Title: Splicing factor Cactin (CTN), Arabidopsis thaliana [F4I2J8]

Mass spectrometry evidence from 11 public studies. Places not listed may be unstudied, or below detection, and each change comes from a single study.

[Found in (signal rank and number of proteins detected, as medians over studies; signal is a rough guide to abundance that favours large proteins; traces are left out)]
- seed  #3400 of 7800 (1 study)
- root  #3700 of 7600 (3 studies, 2700 to 4500)
- whole plant  #4900 of 8500 (2 studies, 4100 to 5600)

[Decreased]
- imbibed (48 h) vs after-ripened seeds, monosomal fraction, in seeds of Arabidopsis thaliana accession Col-0: quantified only in Col AR mono (n=3)
- nitrogen starvation vs control with nitrogen, in Arabidopsis thaliana Col-0 plants: 3.2x (n=4)
- nitrogen starvation vs control with nitrogen, in atg5 knockout, in Arabidopsis thaliana plants: 2x (n=4)
- nitrogen starvation vs control with nitrogen, in atg7 knockout, in Arabidopsis thaliana plants: 7.5x (n=4)

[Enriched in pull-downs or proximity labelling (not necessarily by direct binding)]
- ACINUS-TurboID vs TurboID-YFP control, in streptavidin pull-downs from 10-day-old Arabidopsis thaliana seedlings: 17x (n=3)
- PININ-TurboID vs TurboID-YFP control, in streptavidin pull-downs from 10-day-old Arabidopsis thaliana seedlings: 11x (n=3)
- SR45-TurboID vs TurboID-YFP control, in streptavidin pull-downs from 10-day-old Arabidopsis thaliana seedlings: 39x (n=3)
- ERC1-TurboID pull-down vs TurboID alone, in streptavidin pull-downs of biotinylated proteins from Arabidopsis thaliana seedlings expressing TurboID: quantified only in ERC1-TurboID (n=3)
- ACINUS-VENUS-TurboID pull-down vs YFP-TurboID control pull-down, in anti-GFP pull-downs from nucleus-enriched extracts of 10-day-old Arabidopsis thaliana seedlings: quantified only in ACINUS bait (n=3)
- RSB-TurboID pull-down vs YFP-TurboID control, in streptavidin pull-downs from biotin-treated Arabidopsis thaliana seedlings expressing TurboID fusions: 24x (n=3)
- TGH-TurboID pull-down vs YFP-TurboID control, in streptavidin pull-downs from biotin-treated Arabidopsis thaliana seedlings expressing TurboID fusions: 3.1x (n=3)